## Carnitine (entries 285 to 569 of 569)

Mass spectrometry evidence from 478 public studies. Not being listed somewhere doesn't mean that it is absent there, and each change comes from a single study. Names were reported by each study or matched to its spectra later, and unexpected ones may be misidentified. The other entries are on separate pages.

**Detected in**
cecal contents (Mus musculus with Citrobacter portucalensis)	1 study
feces (Mus musculus with Bacteroides thetaiotaomicron with Collinsella aerofaciens with Eubacterium rectale with Parabacteroides distasonis with Edwardsiella tarda)	1 study
feces (Mus musculus with Bacteroides thetaiotaomicron with Collinsella aerofaciens with Eubacterium rectale with Parabacteroides distasonis with Edwardsiella tarda with Clostridium sporogenes)	1 study
feces (Mus musculus with Bacteroides thetaiotaomicron)	1 study
feces (Mus musculus with Clostridium sporogenes)	1 study
feces (Mus musculus with Anaerostipes sp.)	1 study
feces (Mus musculus with Citrobacter portucalensis)	1 study
blood serum (Mus musculus with Bacteroides thetaiotaomicron with Collinsella aerofaciens with Eubacterium rectale with Parabacteroides distasonis with Edwardsiella tarda)	1 study
blood serum (Mus musculus with Bacteroides thetaiotaomicron with Collinsella aerofaciens with Eubacterium rectale with Parabacteroides distasonis with Edwardsiella tarda with Clostridium sporogenes)	1 study
blood serum (Mus musculus with Bacteroides thetaiotaomicron)	1 study
blood serum (Mus musculus with Clostridium sporogenes)	1 study
blood serum (Mus musculus with Anaerostipes sp.)	1 study
blood serum (Mus musculus with Citrobacter portucalensis)	1 study
urine (Mus musculus with Bacteroides thetaiotaomicron with Collinsella aerofaciens with Eubacterium rectale with Parabacteroides distasonis with Edwardsiella tarda)	1 study
urine (Mus musculus with Bacteroides thetaiotaomicron with Collinsella aerofaciens with Eubacterium rectale with Parabacteroides distasonis with Edwardsiella tarda with Clostridium sporogenes)	1 study
urine (Mus musculus with Bacteroides thetaiotaomicron)	1 study
urine (Mus musculus with Anaerostipes sp.)	1 study
urine (Mus musculus with Citrobacter portucalensis)	1 study
blood plasma (Mus musculus with Plasmodium chabaudi)	1 study
podocytes (Mus musculus)	1 study
heart ventricle (Mus musculus)	1 study
peritoneal macrophages (Mus musculus)	1 study
duodenum (Mus musculus)	1 study
skeletal muscle (tibialis anterior) (Mus musculus)	1 study
skeletal muscle (upper arm) (Mus musculus)	1 study
4T1 cells (Mus musculus)	1 study
cecum (Mus musculus with Escherichia coli)	1 study
hematopoietic stem and progenitor cells (Mus musculus)	1 study
tumor-infiltrating neutrophils (Mus musculus)	1 study
cecum (Mus musculus with microbial community)	1 study
Fh1fl/fl cells (Mus musculus)	1 study
Fh1-/- cells (Mus musculus)	1 study
kidney epithelial cells (Mus musculus)	1 study
mesenchymal stem cells (Mus musculus)	1 study
spleen B cells (Mus musculus)	1 study
hypothalamus neurons (Mus musculus)	1 study
macrophages (Mus musculus)	1 study
tumor-associated myeloid cells (Mus musculus)	1 study
blood CD8+ T cells (Mus musculus)	1 study
spleen and lymph node CD8+ T cells (Mus musculus)	1 study
cecal contents (Mus musculus with Eggerthella lenta)	1 study
large intestine contents (Mus musculus)	1 study
large intestine contents (Mus musculus with Eggerthella lenta)	1 study
small intestine contents (Mus musculus with Eggerthella lenta)	1 study
choroid plexus (Mus musculus)	1 study
peripheral blood mononuclear cells (Mus musculus)	1 study
spleen macrophages (Mus musculus)	1 study
liver macrophages (Mus musculus)	1 study
dorsal root ganglion (Mus musculus)	1 study
cultured kidney cells (Mus musculus)	1 study
fetal brain (Mus musculus)	1 study
fetal heart (Mus musculus)	1 study
HY19636 cells (Mus musculus)	1 study
MEL cells (Mus musculus)	1 study
erythroid progenitor cells (Mus musculus)	1 study
small intestine (Mus musculus)	1 study
embryonic liver (Mus musculus)	1 study
embryonic cerebrospinal fluid (Mus musculus)	1 study
colon mucosa (Mus musculus)	1 study
extraocular muscle (Mus musculus)	1 study
CAR-T cells (Mus musculus)	1 study
CD8 CAR-T cells (Mus musculus)	1 study
bladder (Mus musculus)	1 study
pancreas (Mus musculus)	1 study
thymus (Mus musculus)	1 study
tongue (Mus musculus)	1 study
microglia (Mus musculus)	1 study
stomach contents (Mus musculus)	1 study
proximal small intestine contents (Mus musculus)	1 study
mid small intestine contents (Mus musculus)	1 study
distal small intestine contents (Mus musculus)	1 study
white adipose tissue (Mus musculus)	1 study
amygdala (Mus musculus)	1 study
feces (Mus musculus with Limosilactobacillus reuteri)	1 study
bronchoalveolar lavage fluid (Mus musculus)	1 study
Pfa1 cells (Mus musculus)	1 study
extensor digitorum longus muscle (Mus musculus)	1 study
lung tumor-derived cell lines (Mus musculus)	1 study
MPNST cell lines (Mus musculus)	1 study
3T3-L1 cells (Mus musculus)	1 study
HY15549 cells (Mus musculus)	1 study
natural killer cells (Mus musculus)	1 study
astrocytes (Mus musculus)	1 study
portal vein plasma (Mus musculus)	1 study
small cell lung cancer cells (Mus musculus)	1 study
T cells (Mus musculus)	1 study
splenic Tfh cells (Mus musculus)	1 study
cultured cells (Navicula perminuta)	1 study
cultured cells (Nitzschia lecointei)	1 study
blood serum (Oncorhynchus mykiss)	1 study
skeletal muscle (Oryctolagus cuniculus)	1 study
rumen fluid (Ovis aries)	1 study
intestine (Rattus norvegicus)	1 study
brain (Rattus norvegicus)	1 study
amniotic fluid (Rattus norvegicus)	1 study
cortex (Rattus norvegicus)	1 study
gastrocnemius muscle (Rattus norvegicus)	1 study
skeletal muscle (vastus lateralis) (Rattus norvegicus)	1 study
heart (Rattus norvegicus)	1 study
kidney (Rattus norvegicus)	1 study
adrenal gland (Rattus norvegicus)	1 study
colon (Rattus norvegicus)	1 study
spleen (Rattus norvegicus)	1 study
ovary (Rattus norvegicus)	1 study
lung (Rattus norvegicus)	1 study
small intestine (Rattus norvegicus)	1 study
brown adipose tissue (Rattus norvegicus)	1 study
white adipose tissue (Rattus norvegicus)	1 study
vena cava (Rattus norvegicus)	1 study
cerebrospinal fluid (Rattus norvegicus)	1 study
cerebral cortex (Rattus norvegicus)	1 study
cultured cells (Salmonella enterica)	1 study
adult female worms (Schistosoma mansoni)	1 study
blood plasma (Tamiasciurus hudsonicus)	1 study
bradyzoite tissue cysts (Toxoplasma gondii)	1 study
tachyzoites (Toxoplasma gondii)	1 study
flag leaf (Triticum aestivum)	1 study
cultured cells (Trypanosoma brucei brucei)	1 study
cultured cells (Veillonella parvula)	1 study
tadpole (Xenopus tropicalis)	1 study
tail (Xenopus tropicalis)	1 study
whole tadpole (Xenopus tropicalis)	1 study
gut (microbial community with Mus musculus)	1 study
small intestine contents (microbial community with Mus musculus)	1 study
cecal contents (microbial community with Mus musculus)	1 study
stromatolite mat (microbial community)	1 study
dental plaque (microbial community with Homo sapiens)	1 study
small intestine lumen (microbial community with Homo sapiens)	1 study
stool (microbial community with Homo sapiens)	1 study
lake water (microbial community)	1 study
open ocean seawater (microbial community)	1 study
coastal seawater (microbial community)	1 study
surface seawater (microbial community)	1 study
deep chlorophyll maximum (microbial community)	1 study
oceanic water column (microbial community)	1 study

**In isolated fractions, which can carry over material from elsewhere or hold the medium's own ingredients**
culture medium (Mus musculus)	3 studies
cultured cells, ethyl acetate extract of culture broth (Escherichia coli)	1 study
breast milk, fat fraction (Homo sapiens)	1 study
breast milk, skim fraction (Homo sapiens)	1 study
endometrial mesenchymal stem cells, culture medium (Homo sapiens)	1 study
HT-29 cells, culture medium (Homo sapiens)	1 study
Caco-2 cells, culture medium (Homo sapiens)	1 study
cardiac fibroblasts, culture medium (Homo sapiens)	1 study
BT-474 cells, culture medium (Homo sapiens)	1 study
culture medium (Homo sapiens)	1 study
CAR-T cells, culture medium (Homo sapiens)	1 study
erythrocyte culture medium, culture medium (Homo sapiens)	1 study
erythrocyte culture medium, culture medium (Homo sapiens with Babesia divergens)	1 study
lymphoblastoid cell lines, culture medium (Homo sapiens)	1 study
neural progenitor cells, culture medium (Homo sapiens)	1 study
heart interstitial fluid, interstitial fluid (Mus musculus)	1 study
kidney interstitial fluid, interstitial fluid (Mus musculus)	1 study
liver interstitial fluid, interstitial fluid (Mus musculus)	1 study
lung interstitial fluid, interstitial fluid (Mus musculus)	1 study
mesenchymal stem cells, cytosol (Mus musculus)	1 study
mesenchymal stem cells, mitochondria (Mus musculus)	1 study
cultured cells, culture medium (Veillonella parvula)	1 study
surface seawater, particulate matter (microbial community)	1 study
reactor water, culture medium (microbial community)	1 study

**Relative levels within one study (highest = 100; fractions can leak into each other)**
Canis lupus familiaris: duodenum 100, ileum 21, colon 12, rectum 7
Mus musculus: lung 100, kidney 81, heart 60, liver 47

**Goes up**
786-O ccRCC cells vs HK2 renal epithelial cells [human 786-O clear cell renal carcinoma cells cultured in Plasmax with 2.5% FBS vs human HK2 renal proximal tubule epithelial cells cultured in Plasmax with 2.5% FBS]: 2.2-fold (n=12)
0.15% MgSO4 vs 0.01% MgSO4 [biofilms of Escherichia coli grown for 72 h in CFA medium]: 1.5-fold (n=5)
1% betaine for 16 weeks vs high-carbohydrate diet [blood plasma of Megalobrama amblycephala fed for 16 weeks]: 1.5-fold (n=6)
male vs female, sedentary controls [blood plasma of adult male F344 rats vs blood plasma of adult female F344 rats]: 1.9-fold (n=5)
ad libitum vs isocaloric feeding, both non-cachectic C26 [serum of adult male CD2F1 mice bearing C26 colon carcinoma tumors]: 1.9-fold (n=10)
JX06 vs no JX06, both LPS-primed and ATP-stimulated [bone marrow-derived macrophages from mice, cultured with L929-conditioned medium]: 1.6-fold (n=4)
killed Citrobacter rodentium (4 h) vs untreated [bone marrow-derived macrophages from mice]: 2.9-fold (n=4)
Th17 conditions vs no added cytokines, wild type [in vitro differentiated CD4+ T cells from wild-type C57BL/6 mice]: 3.1-fold (n=3)
streptomycin treatment vs untreated [cecal contents of adult C57BL/6 mice]: 5.7-fold (n=4)
metronidazole vs placebo, both on high-fat diet [cecal contents of 129S1/SvImJ mice]: 2.7-fold (n=4)
DSS colitis (1.5% DSS for 5 days) vs control [cecal contents of C57BL/6 mice]: 5.8-fold (n=5)
simplified microbiota colonization vs germ-free [cecum content of 12-week-old mice]: quantified only in simplified microbiota (n=8)
amoxicillin vs vehicle [luminal contents of the cecum of C57BL/6 mice]: 2-fold (n=6)
129S6 vs C57BL/6J [cecal contents of male 129S6 mice fed a high-fat diet vs cecal contents of male C57BL/6J mice fed a high-fat diet]: 1.8-fold (n=6)
embryonic (E14.5) CSF vs adult female CSF, both fresh [fresh cerebrospinal fluid of CD-1 mice vs fresh cerebrospinal fluid of adult CD-1 mice]: 6.9-fold (n=4)
embryonic (E14.5) CSF vs adult male CSF, both fresh [fresh cerebrospinal fluid of CD-1 mice vs fresh cerebrospinal fluid of adult CD-1 mice]: 6.4-fold (n=4)
embryonic (E14.5) CSF vs adult female CSF, both frozen [frozen cerebrospinal fluid of CD-1 mice vs frozen cerebrospinal fluid of adult CD-1 mice]: 11-fold (n=4)
embryonic (E14.5) CSF vs adult male CSF, both frozen [frozen cerebrospinal fluid of CD-1 mice vs frozen cerebrospinal fluid of adult CD-1 mice]: 7.9-fold (n=4)
MIPS15 (1 µM, 5 h) vs DMSO [cultured bloodstream-form Trypanosoma brucei brucei strain 427 cells]: 1.8-fold (n=4)
4 °C vs -1 °C, both at salinity 32 [axenic cultures of the sea-ice diatom Nitzschia lecointei]: 1.7-fold (n=3)
4 °C vs -1 °C, both at salinity 41 [axenic cultures of the sea-ice diatom Nitzschia lecointei]: 3.3-fold (n=3)
histone H3 H113N mutant vs wild type [Saccharomyces cerevisiae cells grown in synthetic complete medium]: 1.8-fold (n=5)
GSH1 deletion vs wild type [Saccharomyces cerevisiae cells grown in synthetic complete medium]: 2.6-fold (n=5)
Crohn's disease vs non-IBD controls [human stool samples]: 1.8-fold (n=56)
healthy human fecal microbiota transplantation vs untreated [feces of gnotobiotic C57BL/6 mice colonized with ulcerative colitis patient gut microbiota]: 2.2-fold (n=9)
7 Gy irradiation vs not irradiated, both after saline infusion [stool of mice]: 1.7-fold (n=4)
8 Gy irradiation vs not irradiated, both after saline infusion [stool of mice]: 1.7-fold (n=4)
colorectal cancer vs healthy controls [human feces]: 3.5-fold (n=30)
grain-based chow vs low-fiber purified diet, both with anti-PD-1 [feces of female C57BL/6J mice bearing subcutaneous tumors]: 2.4-fold (n=6)
high-cellulose purified diet vs low-fiber purified diet, both with anti-PD-1 [feces of female C57BL/6J mice bearing subcutaneous tumors]: 2.1-fold (n=6)
anoxia (0.1% O2) vs hypoxia (2% O2) [human HCT-116 colorectal cancer cells, aqueous-phase metabolite extract]: 2.3-fold (n=10)
SNAT2 knockout (no doxycycline) vs SNAT2 re-expressed (doxycycline) [mouse HY15549 iSNAT2 KPC pancreatic cancer cells (endogenous Slc38a2 deleted, dox-inducible human SLC38A2)]: 5.4-fold (n=5)
DON vs untreated [HY19636 mouse pancreatic ductal adenocarcinoma cells]: 2.4-fold (n=3)
DRP-104 vs untreated [HY19636 mouse pancreatic ductal adenocarcinoma cells]: 1.8-fold (n=3)
Hira guide RNA sg1Hira vs Cas9 only, in Fh1 knockout cells [Fh1 floxed mouse kidney epithelial cells expressing Cas9]: 1.6-fold (n=3)
low-nutrient diet vs standard diet, in control larvae [whole wandering third-instar larvae of Drosophila melanogaster carrying daGAL4 driver only]: 1.8-fold (n=5)
BCS plus copper chloride vs BCS alone [human MOLT16 leukemia cells]: 1.6-fold (n=3)
tamoxifen-induced GPX4 knockout (72 h) vs untreated [culture medium of Pfa1 mouse embryonic fibroblast cells]: 2-fold (n=5)
last week before death vs more than 12 weeks before death [urine of patients with lung cancer]: 2.7-fold (n=26)
2 weeks before death vs more than 12 weeks before death [urine of patients with lung cancer]: 3.5-fold (n=18)
fasting for 4 hours vs fed ad libitum [whole Caenorhabditis elegans worms]: 2.2-fold (n=3)

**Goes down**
MDI differentiation day 2 vs undifferentiated [mouse 3T3-L1 cells]: 2.8-fold (n=3)
MDI differentiation day 4 vs undifferentiated [mouse 3T3-L1 cells]: 1.5-fold (n=3)
ranolazine vs no ranolazine in vemurafenib-resistant cells [human A375 melanoma cells]: 2.4-fold (n=4)
diet-induced obesity vs lean [blood plasma of male Wistar rats]: 1.7-fold (n=4)
long-chain triglyceride ketogenic diet vs control diet [plasma of mice bearing WM3000 human melanoma xenografts]: 1.5-fold (n=12)
long-chain triglyceride ketogenic diet vs control diet [plasma of mice bearing WM3311 human melanoma xenografts]: 1.7-fold (n=10)
long-chain triglyceride ketogenic diet vs control diet [plasma of mice bearing WM47 human melanoma xenografts]: 1.8-fold (n=7)
DCBI injury and hemorrhagic shock vs sham, 0 min after end of shock [plasma of male Yorkshire swine]: 1.7-fold (n=5)
ketogenic diet vs standard diet [blood plasma of AOM/DSS colorectal cancer model mice with a humanized gut microbiome]: 1.6-fold (n=7)
STZ plus high-fat diet (STAM) vs control at 7 weeks of age [serum of male C57BL/6 STAM-model mice at 7 weeks of age]: 3-fold (n=5)
LPS priming and ATP stimulation vs untreated [bone marrow-derived macrophages from mice, cultured with L929-conditioned medium]: 8.8-fold (n=4)
40 uM Fasnall vs untreated [human BT-474 breast cancer cells (intracellular metabolites)]: 1.7-fold (n=3)
5 mM dimethylmalonate vs untreated [human BT-474 breast cancer cells (intracellular metabolites)]: 1.7-fold (n=3)
vancomycin vs placebo, both on high-fat diet [cecal contents of C57BL/6J mice]: 2.1-fold (n=4)
five-member bacterial community vs germ-free [cecal contents of adult male Swiss Webster mice]: 1.8-fold (n=9)
conventional microbiota vs germ-free [cecal contents of adult male Swiss Webster mice]: 2-fold (n=3)
Bacteroides thetaiotaomicron mono-colonization vs germ-free [cecal contents of adult male Swiss Webster mice]: 2.7-fold (n=4)
Clostridium sporogenes mono-colonization vs germ-free [cecal contents of adult male Swiss Webster mice]: 1.8-fold (n=4)
fiber-rich vs fiber-free diet, both colonized with 14SM [cecal contents of BALB/c mice colonized with a 14-member synthetic human gut microbiota]: 3.6-fold (n=4)
14SM colonization vs germ-free, both on fiber-rich diet [cecal contents of BALB/c mice colonized with a 14-member synthetic human gut microbiota vs cecal contents of germ-free BALB/c mice]: 2.1-fold (n=4)
Fragile X syndrome vs typically developing [postmortem cortex of adult human males]: 1.8-fold (n=6)
salinity 41 vs salinity 32, both at -1 °C [axenic cultures of the sea-ice diatom Nitzschia lecointei]: 1.7-fold (n=3)
2 h after SAM withdrawal vs 0 h [SAM1 SAM2 double-knockout Saccharomyces cerevisiae cells (CEN.PK)]: 3.3-fold (n=3)
6 h after SAM withdrawal vs 0 h [SAM1 SAM2 double-knockout Saccharomyces cerevisiae cells (CEN.PK)]: 2.4-fold (n=3)
5 nM rotenone vs vehicle (DMSO) [whole zebrafish embryos at 48 h post-fertilization]: 2.6-fold (n=3)
Bacteroides acidifaciens colonization vs germ-free [feces of germ-free C57BL/6 mice]: 2.2-fold (n=4)
Clostridia consortium colonization vs germ-free [feces of germ-free C57BL/6 mice]: 6-fold (n=4)
Escherichia coli colonization vs germ-free [feces of germ-free C57BL/6 mice]: 10-fold (n=3)
conventional microbiota vs germ-free [feces of adult male Swiss Webster mice]: 1.9-fold (n=3)
Bacteroides thetaiotaomicron mono-colonization vs germ-free [feces of adult male Swiss Webster mice]: 2.2-fold (n=4)
Clostridium sporogenes mono-colonization vs germ-free [feces of adult male Swiss Webster mice]: 1.9-fold (n=4)
Citrobacter portucalensis mono-colonization vs germ-free [feces of adult male Swiss Webster mice]: 2.5-fold (n=8)
acute 5% CCl4 (single dose) vs olive oil control [feces of mice]: 1.8-fold (n=6)
age 24 months vs birth [feces of infants and young children]: 8.2-fold (n=40)
specific pathogen free microbiota vs germ-free [feces of adult male C57BL/6 mice]: 3.4-fold (n=6)
5 days low serum vs standard culture, patient fibroblasts [cultured human fibroblasts from patients]: 3.7-fold (n=7)
5 days low serum vs standard culture, control fibroblasts [cultured human fibroblasts from patients]: 4.3-fold (n=7)
CKi (8 h) vs untreated [cultured human glioblastoma cells]: 2.1-fold (n=3)
CHCHD10 S55L mutant vs wild type at 125 days [heart tissue of mice]: 2-fold (n=6)
CHCHD10 S55L mutant vs wild type at 225 days [heart tissue of mice]: 1.7-fold (n=5)
CHCHD10 S59L/+ knock-in vs wild type [heart of symptomatic mice]: 2.6-fold (n=12)
transverse aortic constriction vs sham surgery, both on vehicle [heart tissue of mice]: 1.9-fold (n=4)
BAY 2402234 vs DMSO, in empty-vector cells [human HOG oligodendroglioma cells expressing empty vector]: 2.3-fold (n=8)
BAY 2402234 vs DMSO, in IDH1 R132H cells [human HOG oligodendroglioma cells expressing IDH1 R132H]: 2-fold (n=8)
antimicrobials vs untreated control [intestine of adult zebrafish]: 2.4-fold (n=8)
FDX2 loss (doxycycline withdrawal for 5 days) vs FDX2 expressed (with doxycycline) [human JHOC5 ovarian cancer cells with doxycycline-inducible FDX2 knockout]: 1.5-fold (n=4)
cecal ligation and puncture sepsis (24 h) vs sham, both given 12C-serine [kidney of adult mice]: 1.7-fold (n=4)
Fh1 knockout vs Fh1 floxed, both with Cas9 only [Fh1 floxed mouse kidney epithelial cells expressing Cas9]: 1.8-fold (n=3)
olaparib (320 uM, 24 h) vs untreated [human Kuramochi ovarian cancer cells, drug-naive parental]: 2.8-fold (n=3)
olaparib-resistant (T320) vs drug-naive parental, both off drug [human Kuramochi ovarian cancer cells adapted to 320 uM olaparib vs human Kuramochi ovarian cancer cells, drug-naive parental]: 1.5-fold (n=3)
olaparib (320 uM, 24 h) vs untreated, in resistant cells [human Kuramochi ovarian cancer cells adapted to 320 uM olaparib]: 2.7-fold (n=3)
ndufs2-/- vs wild type [whole 7-day-old zebrafish larvae]: 2.1-fold (n=3)
acute 5% CCl4 vs olive oil control [liver of mice]: 2.2-fold (n=6)
24-month-old vs 3-month-old [liver of male C57BL/6NCrl mice]: 1.8-fold (n=7)
BCS vs vehicle [human NALM6 leukemia cells]: 5.4-fold (n=3)
tamoxifen plus ferrostatin-1 vs tamoxifen alone (72 h) [culture medium of Pfa1 mouse embryonic fibroblast cells]: 1.7-fold (n=5)
Pgc1-alpha overexpression vs Tug1 knockdown alone [differentiated mouse podocyte cell line cells]: 3.2-fold (n=3)
primary fibrolamellar carcinoma vs adjacent non-malignant liver [tumor tissue from people with fibrolamellar carcinoma vs liver tissue from people]: 2.6-fold (n=6)
Babesia divergens infection vs uninfected [human A+ erythrocyte cultures (pellets)]: 3-fold (n=5)
Prdx2 knockout vs wild type, biotin-labelled cells at 8 days [red blood cells of adult male C57BL/6 mice]: 1.8-fold (n=4)
Prdx2 knockout vs wild type, biotin-labelled cells at 15 days [red blood cells of adult male C57BL/6 mice]: 1.7-fold (n=4)
20 days vs 8 days after biotin labelling, wild-type biotin-labelled cells [red blood cells of adult male C57BL/6 mice]: 2.9-fold (n=4)
20 days vs 8 days after biotin labelling, Prdx2 knockout biotin-labelled cells [red blood cells of adult male C57BL/6 mice]: 1.6-fold (n=4)
42 days of cold storage vs 1 day [leukodepleted packed red blood cells from healthy adult donors in ACD-A/AS-3 additive solution, cold-stored]: 1.6-fold (n=6)
pyruvate and uridine supplementation vs none, both with 50 uM BCS [human SEM leukemia cells]: 1.8-fold (n=3)
7 Gy irradiation vs not irradiated, both saline-infused [spleen of mice]: 2.3-fold (n=4)
8 Gy irradiation vs not irradiated, both saline-infused [spleen of mice]: 2.1-fold (n=4)
9 Gy irradiation vs not irradiated, both saline-infused [spleen of mice]: 3.2-fold (n=4)
10 Gy irradiation vs not irradiated, both saline-infused [spleen of mice]: 3-fold (n=4); this study has 5 more such comparisons
cecal ligation and puncture vs sham, both given 12C-serine [spleen of mice]: 1.8-fold (n=4)
Berkeley sickle cell disease vs wild type [CD11b-positive macrophages isolated from spleen of female mice]: 2.7-fold (n=10)
5 mM metformin (24 h) vs untreated [human SUM-159 breast cancer cells]: 2.2-fold (n=4)
six-member bacterial community vs germ-free [urine of adult male Swiss Webster mice]: 1.8-fold (n=3)
4-day vegetarian diet vs habitual omnivorous diet [urine of healthy omnivorous adult women]: 2-fold (n=35)

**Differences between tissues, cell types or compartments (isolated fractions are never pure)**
cerebellum vs cerebral cortex, both 16 weeks old [Mus musculus]: 2.4-fold higher (n=16)
cerebellum vs cerebral cortex [brain regions of 92-week-old wild-type C57BL/6N mice]: 2-fold higher (n=16)
ileum vs duodenum [gastrointestinal tract samples of dogs]: 3.2-fold lower (n=6)
kidney vs liver [Mus musculus]: 2.1-fold higher (n=3)
kidney vs heart interstitial fluid [Mus musculus interstitial fluid]: 2.1-fold lower (n=8)
liver vs kidney [Mus musculus]: 2.7-fold lower (n=3)
liver vs heart interstitial fluid [Mus musculus interstitial fluid]: 2.2-fold lower (n=8)
lung vs heart [Mus musculus]: 1.7-fold higher (n=7)
175 m vs deep chlorophyll maximum [suspended particulate matter from the North Pacific Subtropical Gyre collected on 0.2 um filters]: 2.3-fold lower (n=33)